== PC 16:0_20:2 ==

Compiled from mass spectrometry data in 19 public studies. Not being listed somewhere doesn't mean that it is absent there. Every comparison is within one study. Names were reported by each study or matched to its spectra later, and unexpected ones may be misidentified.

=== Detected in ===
blood plasma (Homo sapiens) — 4 studies
bone marrow-derived macrophages (Mus musculus) — 2 studies
tongue (Homo sapiens) — 1 study
blood serum (Homo sapiens) — 1 study
umbilical cord blood plasma (Homo sapiens) — 1 study
MCF-7 cells (Homo sapiens) — 1 study
T-47D cells (Homo sapiens) — 1 study
A549 cells (Homo sapiens) — 1 study
MIA PaCa-2 cells (Homo sapiens) — 1 study
RCC4 cells (Homo sapiens) — 1 study
liver (Macaca fascicularis) — 1 study
blood serum (Macaca fascicularis) — 1 study
hepatic portal vein serum (Macaca fascicularis) — 1 study
skeletal muscle (Mus musculus) — 1 study
testis (Mus musculus) — 1 study
liver (Mus musculus) — 1 study
lung (Mus musculus) — 1 study
lung (Mus musculus with Mycobacterium tuberculosis) — 1 study
cultured cells (Mycoplasma mycoides) — 1 study
white adipose tissue (Myotis lucifugus) — 1 study

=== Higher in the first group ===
acetylated LDL preload vs untreated [bone marrow-derived macrophages from male C57BL/6J mice]: 3.6-fold (n=4)
TLR2 ligand (48 h) vs untreated [bone marrow-derived macrophages from male C57BL/6J mice]: 1.8-fold (n=4)
TLR3 ligand (48 h) vs untreated [bone marrow-derived macrophages from male C57BL/6J mice]: 1.9-fold (n=4)
TLR4 ligand (48 h) vs untreated [bone marrow-derived macrophages from male C57BL/6J mice]: 2.1-fold (n=4); this study has 4 more such comparisons
TLR3 ligand (24 h) vs untreated [bone marrow-derived macrophages differentiated in culture from C57BL/6J mice]: 1.5-fold (n=4)
TLR4 ligand (24 h) vs untreated [bone marrow-derived macrophages differentiated in culture from C57BL/6J mice]: 1.6-fold (n=4)
TLR4 ligand (48 h) vs untreated [bone marrow-derived macrophages differentiated in culture from C57BL/6J mice]: 2.2-fold (n=4)
TLR7 ligand (48 h) vs untreated [bone marrow-derived macrophages differentiated in culture from C57BL/6J mice]: 1.7-fold (n=4)
TLR9 ligand (48 h) vs untreated [bone marrow-derived macrophages differentiated in culture from C57BL/6J mice]: 1.5-fold (n=4)
TLR2 ligand (48 h) vs untreated, wild type [bone marrow-derived macrophages from C57BL/6J mice]: 1.5-fold (n=4)
TLR3 ligand (48 h) vs untreated, wild type [bone marrow-derived macrophages from C57BL/6J mice]: 1.9-fold (n=3)
TLR4 ligand (48 h) vs untreated, wild type [bone marrow-derived macrophages from C57BL/6J mice]: 2.1-fold (n=4)
TLR3 ligand (48 h) vs untreated, TRIF knockout [bone marrow-derived macrophages from C57BL/6J mice]: 1.8-fold (n=4)
TLR4 ligand (48 h) vs untreated, TRIF knockout [bone marrow-derived macrophages from C57BL/6J mice]: 1.5-fold (n=3)
TLR3 ligand (48 h) vs untreated [bone marrow-derived macrophages from C57BL/6J mice]: 1.7-fold (n=4)
TLR4 ligand (48 h) vs untreated [bone marrow-derived macrophages from C57BL/6J mice]: 2.2-fold (n=4)
TLR4 ligand (48 h) vs untreated, in MyD88 knockout [bone marrow-derived macrophages from C57BL/6J mice]: 1.9-fold (n=4)
TLR3 ligand vs untreated [bone marrow-derived macrophages from C57BL/6J mice, wild-type]: 1.7-fold (n=4)
TLR4 ligand vs untreated [bone marrow-derived macrophages from C57BL/6J mice, wild-type]: 1.5-fold (n=4)
TLR4 ligand plus interferon-gamma vs untreated [bone marrow-derived macrophages from C57BL/6J mice, wild-type]: 2.2-fold (n=4)
hippuric acid pre-treatment vs none, both stimulated with LPS plus IFNγ [bone marrow-derived macrophages from mice]: 19-fold (n=4)
chronic 10% CCl4 vs olive oil control [liver of adult male mice]: 1.7-fold (n=6)
12 weeks after Mycobacterium tuberculosis infection vs uninfected [lung of adult female BALB/c mice]: 1.6-fold (n=5)
Fads2 knockout vs wild type [skeletal muscle of 8-10 week old male C57BL/6J mice]: 1.8-fold (n=3)
Fads2 knockout vs wild type [testis of 8-10 week old male C57BL/6J mice]: 6.3-fold (n=3)
oral squamous cell carcinoma vs healthy contralateral tongue tissue [tongue epithelial tissue of oral cancer patients]: 2-fold (n=10)

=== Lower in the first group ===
LPS plus IFNγ vs untreated [bone marrow-derived macrophages from mice]: 22-fold (n=4)
high-fat high-sugar diet vs chow diet control [liver of aged male cynomolgus macaques]: 4.5-fold (n=3)